# Proteins secreted into serum-free medium by human HS-5 bone marrow stromal cells (1 to 238 of 1907)

HS-5 is a human bone marrow stromal cell line often used as a feeder layer that supports leukemic cells in culture. Here, single-cell clones with intact LYN, a Src-family tyrosine kinase, were washed and kept for 24 hours in serum-free, phenol-red-free medium. Proteins were then collected from the supernatant and concentrated for analysis.

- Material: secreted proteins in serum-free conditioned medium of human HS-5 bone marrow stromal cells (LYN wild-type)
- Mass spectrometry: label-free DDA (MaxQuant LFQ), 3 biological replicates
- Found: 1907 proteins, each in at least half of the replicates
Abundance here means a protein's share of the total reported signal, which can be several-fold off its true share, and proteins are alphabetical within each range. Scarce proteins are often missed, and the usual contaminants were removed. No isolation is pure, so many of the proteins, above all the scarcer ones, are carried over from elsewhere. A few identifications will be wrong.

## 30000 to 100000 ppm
Fibronectin (FN1): annotated in: secreted and extracellular space; Interstitial collagenase (MMP1): annotated in: secreted and extracellular space; Stromelysin-1 (MMP3): annotated in: secreted and extracellular space.

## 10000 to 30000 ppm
Actin, cytoplasmic 1 (ACTB): annotated in: cytoplasm and cytoskeleton; Complement C3 (C3): annotated in: secreted and cell surface; Collagen alpha-1(VI) chain (COL6A1): annotated in: secreted and extracellular space; Alpha-enolase (ENO1): annotated in: cytoplasm and cell membrane; Glyceraldehyde-3-phosphate dehydrogenase (GAPDH): annotated in: cytoplasm and cytosol; Plasminogen activator inhibitor 1 (SERPINE1): annotated in: secreted; Metalloproteinase inhibitor 1 (TIMP1): annotated in: secreted; Tenascin (TNC): annotated in: secreted and extracellular space; Vimentin (VIM): annotated in: cytoplasm and cytoskeleton.

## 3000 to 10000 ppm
Target of Nesh-SH3 (ABI3BP): annotated in: secreted; Alpha-actinin-1 (ACTN1): annotated in: cytoplasm and cytoskeleton; Alpha-actinin-4 (ACTN4): annotated in: nucleus and cytoplasm; A disintegrin and metalloproteinase with thrombospondin motifs 1 (ADAMTS1): annotated in: secreted and extracellular space; Fructose-bisphosphate aldolase A (ALDOA): annotated in: cytoplasm and myofibril; Amyloid-beta precursor protein (APP): annotated in: cell membrane and membrane; Beta-2-microglobulin (B2M): annotated in: secreted and cell surface; CCN family member 1 (CCN1): annotated in: secreted; Cofilin-1 (CFL1): annotated in: nucleus and cytoplasm; Collagen alpha-1(XII) chain (COL12A1): annotated in: secreted and extracellular space.
Collagen alpha-1(I) chain (COL1A1): annotated in: secreted and extracellular space; Collagen alpha-2(I) chain (COL1A2): annotated in: secreted and extracellular space; Collagen alpha-2(VI) chain (COL6A2): annotated in: secreted and extracellular space; Collagen alpha-3(VI) chain (COL6A3): annotated in: secreted and extracellular space; Cathepsin B (CTSB): annotated in: lysosome and melanosome; Interleukin-8 (CXCL8): annotated in: secreted; Extracellular matrix protein 1 (ECM1): annotated in: secreted and extracellular space; Elongation factor 1-alpha 1 (EEF1A1/EEF1A1P5): annotated in: cytoplasm and nucleus; Elongation factor 2 (EEF2): annotated in: cytoplasm and nucleus; Autotaxin (ENPP2): annotated in: secreted.
Fibrillin-1 (FBN1): annotated in: secreted and extracellular space; Fibrillin-2 (FBN2): annotated in: secreted and extracellular space; Filamin-A (FLNA): annotated in: cytoplasm and cell cortex; Follistatin (FST): annotated in: secreted and nucleus; Follistatin-related protein 1 (FSTL1): annotated in: secreted; Glutathione S-transferase omega-1 (GSTO1): annotated in: cytoplasm and cytosol; Heterogeneous nuclear ribonucleoprotein A1 (HNRNPA1/HNRNPA1L2): annotated in: nucleus and cytoplasm; Heat shock protein HSP 90-alpha (HSP90AA1): annotated in: nucleus and cytoplasm; Heat shock protein HSP 90-beta (HSP90AB1): annotated in: cytoplasm and melanosome; Heat shock cognate 71 kDa protein (HSPA8): annotated in: cytoplasm and melanosome.
Insulin-like growth factor-binding protein 6 (IGFBP6): annotated in: secreted; Interleukin-6 (IL6): annotated in: secreted; Inhibin beta A chain (INHBA): annotated in: secreted; Laminin subunit gamma-1 (LAMC1): annotated in: secreted and extracellular space; L-lactate dehydrogenase A chain (LDHA): annotated in: cytoplasm; L-lactate dehydrogenase B chain (LDHB): annotated in: cytoplasm and mitochondrion; Galectin-1 (LGALS1): annotated in: secreted and extracellular space; Prelamin-A/C (LMNA): annotated in: nucleus and nucleoplasm; Latent-transforming growth factor beta-binding protein 1 (LTBP1): annotated in: secreted and extracellular space; 72 kDa type IV collagenase (MMP2): annotated in: secreted and extracellular space.
Moesin (MSN): annotated in: cell membrane and cytoplasm; Myosin-9 (MYH9): annotated in: cytoplasm and cytoskeleton; Nicotinamide phosphoribosyltransferase (NAMPT): annotated in: nucleus and cytoplasm; Procollagen C-endopeptidase enhancer 1 (PCOLCE): annotated in: secreted; Profilin-1 (PFN1): annotated in: cytoplasm and cytoskeleton; Phosphoglycerate kinase 1 (PGK1): annotated in: cytoplasm and cytosol; Pyruvate kinase PKM (PKM): annotated in: cytoplasm and nucleus; Plectin (PLEC): annotated in: cytoplasm and cytoskeleton; Peptidyl-prolyl cis-trans isomerase A (PPIA): annotated in: cytoplasm and secreted; Prosaposin (PSAP): annotated in: lysosome and secreted.
Pentraxin-related protein PTX3 (PTX3): annotated in: secreted; Sulfhydryl oxidase 1 (QSOX1): annotated in: Golgi and secreted; Protein S100-A6 (S100A6): annotated in: nucleus and cytoplasm; Plasminogen activator inhibitor 2 (SERPINB2): annotated in: cytoplasm and secreted; Glia-derived nexin (SERPINE2): annotated in: secreted and extracellular space; SPARC (SPARC): annotated in: secreted and extracellular space; Stanniocalcin-1 (STC1): annotated in: secreted; Tissue factor pathway inhibitor 2 (TFPI2): annotated in: secreted; Transforming growth factor-beta-induced protein ig-h3 (TGFBI): annotated in: secreted and extracellular space; Triosephosphate isomerase (TPI1): annotated in: cytoplasm.
Tropomyosin alpha-4 chain (TPM4): annotated in: cytoplasm and cytoskeleton; 14-3-3 protein epsilon (YWHAE): annotated in: nucleus and cytoplasm; 14-3-3 protein zeta/delta (YWHAZ): annotated in: cytoplasm and melanosome.

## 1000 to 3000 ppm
Pro-adrenomedullin (ADM): annotated in: secreted; Agrin (AGRN): annotated in: secreted and extracellular space; Adenosylhomocysteinase (AHCY): annotated in: cytoplasm and melanosome; Neuroblast differentiation-associated protein AHNAK (AHNAK): annotated in: nucleus; Annexin A1 (ANXA1): annotated in: nucleus and cytoplasm; Annexin A2 (ANXA2/ANXA2P2): annotated in: secreted and extracellular space; Annexin A5 (ANXA5); Rho GDP-dissociation inhibitor 1 (ARHGDIA): annotated in: cytoplasm; Complement C1r subcomponent (C1R): annotated in: secreted and cell surface; Calmodulin-3 (CALM3/CALM2/CALM1): annotated in: cytoplasm and cytoskeleton.
Calreticulin (CALR): annotated in: endoplasmic reticulum and cytoplasm; Adenylyl cyclase-associated protein 1 (CAP1): annotated in: cell membrane; CD44 antigen (CD44): annotated in: cell membrane and cell projection; C-type lectin domain family 11 member A (CLEC11A): annotated in: cytoplasm and secreted; Chloride intracellular channel protein 1 (CLIC1): annotated in: nucleus and cytoplasm; Calsyntenin-1 (CLSTN1): annotated in: postsynaptic cell membrane and endoplasmic reticulum; Clathrin heavy chain 1 (CLTC): annotated in: cytoplasmic vesicle membrane and membrane; Collagen alpha-1(III) chain (COL3A1): annotated in: secreted and extracellular space; Cystatin-C (CST3): annotated in: secreted; Procathepsin L (CTSL): annotated in: lysosome and apical cell membrane.
C-X-C motif chemokine 3 (CXCL3): annotated in: secreted; C-X-C motif chemokine 5 (CXCL5): annotated in: secreted; Elongation factor 1-delta (EEF1D): annotated in: nucleus; Elongation factor 1-gamma (EEF1G); Eukaryotic translation initiation factor 3 subunit A (EIF3A): annotated in: cytoplasm; Peptidyl-prolyl cis-trans isomerase FKBP4 (FKBP4): annotated in: cytoplasm and cytosol; Filamin-B (FLNB): annotated in: cytoplasm and cell cortex; Fascin (FSCN1): annotated in: cytoplasm and cytosol; Rab GDP dissociation inhibitor beta (GDI2): annotated in: cytoplasm and membrane; Glucose-6-phosphate isomerase (GPI): annotated in: cytoplasm and secreted.
Gremlin-1 (GREM1): annotated in: secreted; Progranulin (GRN): annotated in: secreted and lysosome; High mobility group protein B1 (HMGB1/HMGB1P1): annotated in: nucleus and chromosome; Heterogeneous nuclear ribonucleoproteins A2/B1 (HNRNPA2B1): annotated in: nucleus and nucleoplasm; Heterogeneous nuclear ribonucleoprotein D0 (HNRNPD): annotated in: nucleus and cytoplasm; Heterogeneous nuclear ribonucleoprotein K (HNRNPK): annotated in: cytoplasm and nucleus; Heat shock 70 kDa protein 1B (HSPA1B/HSPA1A): annotated in: cytoplasm and cytoskeleton; Heat shock 70 kDa protein 4 (HSPA4): annotated in: cytoplasm; Endoplasmic reticulum chaperone BiP (HSPA5): annotated in: endoplasmic reticulum and melanosome; Stress-70 protein, mitochondrial (HSPA9): annotated in: mitochondrion and nucleus.
60 kDa heat shock protein, mitochondrial (HSPD1): annotated in: mitochondrion; 10 kDa heat shock protein, mitochondrial (HSPE1): annotated in: mitochondrion; Cation-independent mannose-6-phosphate receptor (IGF2R): annotated in: Golgi and endosome membrane; Insulin-like growth factor-binding protein 4 (IGFBP4): annotated in: secreted; Insulin-like growth factor-binding protein 7 (IGFBP7): annotated in: secreted; Laminin subunit alpha-4 (LAMA4): annotated in: secreted and extracellular space; Laminin subunit beta-1 (LAMB1): annotated in: secreted and extracellular space; Galectin-3-binding protein (LGALS3BP): annotated in: secreted and extracellular space; Lysyl oxidase homolog 2 (LOXL2): annotated in: secreted and extracellular space; Prolow-density lipoprotein receptor-related protein 1 (LRP1): annotated in: cell membrane and membrane.
Latent-transforming growth factor beta-binding protein 2 (LTBP2): annotated in: secreted and extracellular space; Malate dehydrogenase, cytoplasmic (MDH1): annotated in: cytoplasm and cytosol; Metallothionein-2 (MT2A/MT1G); Nucleolin (NCL): annotated in: nucleus and nucleolus; Nidogen-1 (NID1): annotated in: secreted and extracellular space; Nidogen-2 (NID2): annotated in: secreted and extracellular space; Nucleoside diphosphate kinase B (NME2/NME2P1): annotated in: cytoplasm and cell projection; Nucleophosmin (NPM1): annotated in: nucleus and nucleolus; Nucleobindin-1 (NUCB1): annotated in: Golgi and cytoplasm; Protein disulfide-isomerase (P4HB): annotated in: endoplasmic reticulum and melanosome.
Proliferation-associated protein 2G4 (PA2G4): annotated in: cytoplasm and nucleus; Parkinson disease protein 7 (PARK7): annotated in: cell membrane and cytoplasm; Proliferating cell nuclear antigen (PCNA): annotated in: nucleus; Protein disulfide-isomerase A3 (PDIA3): annotated in: endoplasmic reticulum and melanosome; Phosphoglycerate mutase 1 (PGAM1); Procollagen-lysine,2-oxoglutarate 5-dioxygenase 1 (PLOD1): annotated in: rough endoplasmic reticulum membrane; Procollagen-lysine,2-oxoglutarate 5-dioxygenase 2 (PLOD2): annotated in: rough endoplasmic reticulum membrane; Peroxiredoxin-1 (PRDX1): annotated in: cytoplasm and melanosome; Glucosidase 2 subunit beta (PRKCSH): annotated in: endoplasmic reticulum; Pregnancy-specific beta-1-glycoprotein 4 (PSG4): annotated in: secreted.
26S proteasome regulatory subunit 6B (PSMC4): annotated in: cytoplasm and nucleus; Peroxidasin homolog (PXDN): annotated in: secreted and extracellular space; Ubiquitin-ribosomal protein eS31 fusion protein (RPS27A/UBA52/UBB/…): annotated in: cytoplasm and nucleus; Protein S100-A11 (S100A11): annotated in: cytoplasm and nucleus; 45 kDa calcium-binding protein (SDF4): annotated in: Golgi and cytoplasm; Protein SET (SET/SETSIP): annotated in: cytoplasm and cytosol; Superoxide dismutase [Cu-Zn] (SOD1): annotated in: cytoplasm and nucleus; Stanniocalcin-2 (STC2): annotated in: secreted; Stress-induced-phosphoprotein 1 (STIP1): annotated in: cytoplasm and nucleus; Stathmin (STMN1): annotated in: cytoplasm and cytoskeleton.
Transgelin-2 (TAGLN2); Transferrin receptor protein 1 (TFRC): annotated in: cell membrane and melanosome; Thrombospondin-1 (THBS1): annotated in: secreted and cell surface; Thrombospondin-2 (THBS2); Metalloproteinase inhibitor 2 (TIMP2): annotated in: secreted; Transketolase (TKT); Talin-1 (TLN1): annotated in: cell projection and ruffle membrane; Translationally-controlled tumor protein (TPT1): annotated in: cytoplasm; Tubulin alpha-1B chain (TUBA1B): annotated in: cytoplasm and cytoskeleton; Tubulin beta-4B chain (TUBB4B): annotated in: cytoplasm and cytoskeleton.
Thioredoxin (TXN): annotated in: nucleus and cytoplasm; Ubiquitin-like modifier-activating enzyme 1 (UBA1): annotated in: cytoplasm and mitochondrion; Ubiquitin carboxyl-terminal hydrolase isozyme L1 (UCHL1): annotated in: cytoplasm and endoplasmic reticulum; Vinculin (VCL): annotated in: cell membrane and cell junction; Transitional endoplasmic reticulum ATPase (VCP): annotated in: cytoplasm and cytosol; Vascular endothelial growth factor C (VEGFC): annotated in: secreted; 14-3-3 protein beta/alpha (YWHAB): annotated in: cytoplasm and melanosome; 14-3-3 protein theta (YWHAQ): annotated in: cytoplasm.

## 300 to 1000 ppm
Aminopeptidase N (ANPEP): annotated in: cell membrane; DNA repair nuclease/redox regulator APEX1 (APEX1): annotated in: nucleus and nucleolus; Tyrosine-protein kinase receptor UFO (AXL): annotated in: cell membrane; Biglycan (BGN): annotated in: secreted and extracellular space; CCN family member 2 (CCN2): annotated in: secreted and extracellular space; T-complex protein 1 subunit beta (CCT2): annotated in: cytoplasm; T-complex protein 1 subunit epsilon (CCT5): annotated in: cytoplasm and cytoskeleton; T-complex protein 1 subunit zeta (CCT6A): annotated in: cytoplasm; T-complex protein 1 subunit theta (CCT8): annotated in: cytoplasm and cytoskeleton; CD109 antigen (CD109): annotated in: cell membrane; Cadherin-2 (CDH2): annotated in: cell membrane and sarcolemma; Complement factor H (CFH): annotated in: secreted; Chloride intracellular channel protein 4 (CLIC4): annotated in: cytoplasm and cytoskeleton; Collagen alpha-1(V) chain (COL5A1): annotated in: secreted and extracellular space; Coronin-1C (CORO1C): annotated in: cell membrane and cell projection.
Cystatin-B (CSTB): annotated in: cytoplasm and nucleus; Cathepsin Z (CTSZ): annotated in: lysosome; Spliceosome RNA helicase DDX39B (DDX39B): annotated in: nucleus and cytoplasm; Dickkopf-related protein 1 (DKK1): annotated in: secreted; Eukaryotic initiation factor 4A-I (EIF4A1): annotated in: cytoplasm and perinuclear region; Eukaryotic translation initiation factor 5A-1 (EIF5A/EIF5AL1/EIF5A2): annotated in: cytoplasm and nucleus; Fatty acid synthase (FASN): annotated in: cytoplasm and melanosome; Fibulin-1 (FBLN1): annotated in: secreted and extracellular space; Plasma alpha-L-fucosidase (FUCA2): annotated in: secreted; Glycine--tRNA ligase (GARS1): annotated in: cytoplasm and cell projection; 1,4-alpha-glucan-branching enzyme (GBE1); Lactoylglutathione lyase (GLO1); Glutathione S-transferase P (GSTP1): annotated in: cytoplasm and mitochondrion; Hepatoma-derived growth factor (HDGF): annotated in: nucleus and cytoplasm; Beta-hexosaminidase subunit beta (HEXB): annotated in: lysosome and cytoplasmic vesicle.
Serine protease HTRA1 (HTRA1): annotated in: cell membrane and secreted; Interleukin enhancer-binding factor 3 (ILF3): annotated in: nucleus and nucleolus; Importin-5 (IPO5): annotated in: cytoplasm and nucleus; Ras GTPase-activating-like protein IQGAP1 (IQGAP1): annotated in: cell membrane and nucleus; Importin subunit beta-1 (KPNB1): annotated in: cytoplasm and nucleus; Low-density lipoprotein receptor (LDLR): annotated in: cell membrane and membrane; Malate dehydrogenase, mitochondrial (MDH2): annotated in: mitochondrion; Midkine (MDK): annotated in: secreted; Nucleoside diphosphate kinase A (NME1): annotated in: cytoplasm and nucleus; Neuropilin-1 (NRP1): annotated in: secreted and mitochondrion; Nucleobindin-2 (NUCB2): annotated in: Golgi and membrane; Polyadenylate-binding protein 1 (PABPC1/PABPC3): annotated in: cytoplasm and stress granule; Peptidyl-glycine alpha-amidating monooxygenase (PAM): annotated in: cytoplasmic vesicle and secretory vesicle membrane; Pappalysin-1 (PAPPA): annotated in: secreted; Phosphatidylethanolamine-binding protein 1 (PEBP1): annotated in: cytoplasm.
Plastin-3 (PLS3): annotated in: cytoplasm; Purine nucleoside phosphorylase (PNP): annotated in: cytoplasm; Peptidyl-prolyl cis-trans isomerase B (PPIB): annotated in: virion and endoplasmic reticulum; Peroxiredoxin-6 (PRDX6): annotated in: cytoplasm and lysosome; E3 SUMO-protein ligase RanBP2 (RANBP2): annotated in: nucleus and nuclear pore complex; Large ribosomal subunit protein P2 (RPLP2); Syndecan-4 (SDC4): annotated in: membrane and secreted; Semaphorin-7A (SEMA7A): annotated in: cell membrane; SERPINE1 mRNA-binding protein 1 (SERBP1): annotated in: cytoplasm and nucleus; Serpin B7 (SERPINB7): annotated in: cytoplasm; Splicing factor, proline- and glutamine-rich (SFPQ): annotated in: nucleus and cytoplasm; Superoxide dismutase [Mn], mitochondrial (SOD2): annotated in: mitochondrion; Spectrin alpha chain, non-erythrocytic 1 (SPTAN1): annotated in: cytoplasm and cytoskeleton; Spectrin beta chain, non-erythrocytic 1 (SPTBN1): annotated in: cytoplasm and cytoskeleton; Sushi repeat-containing protein SRPX (SRPX): annotated in: cell surface.
Threonine--tRNA ligase 1, cytoplasmic (TARS1): annotated in: cytoplasm; T-complex protein 1 subunit alpha (TCP1): annotated in: cytoplasm and cytosol; WD repeat-containing protein 1 (WDR1): annotated in: cytoplasm and cytoskeleton; Y-box-binding protein 1 (YBX1): annotated in: cytoplasm and nucleus; 14-3-3 protein gamma (YWHAG): annotated in: cytoplasm and cytosol.

Matrix remodelling proteins lead the list: interstitial collagenase (MMP1), stromelysin-1 (MMP3), fibronectin, collagen VI chains, tenascin, TIMP1 and PAI-1, as expected of fibroblast-like stroma. The cytokines IL-6 and IL-8 are also detected. Abundant cytoplasmic proteins such as actin, GAPDH, enolase and heat shock proteins also appear, and in conditioned medium these usually come from cell lysis or vesicles rather than classical secretion.